Rattus norvegicus Car4 (carbonic anhydrase 4) [ENSRNOP00000003908]

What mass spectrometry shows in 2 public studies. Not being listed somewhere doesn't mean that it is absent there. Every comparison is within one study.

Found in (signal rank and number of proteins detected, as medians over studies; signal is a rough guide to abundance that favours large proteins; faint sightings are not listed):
- intestinal fluid	#320 of 480 (1 study)
- left ventricle	#2900 of 5400 (1 study)
- right ventricle	#3200 of 5300 (1 study)
- right atrium	#3400 of 5700 (1 study)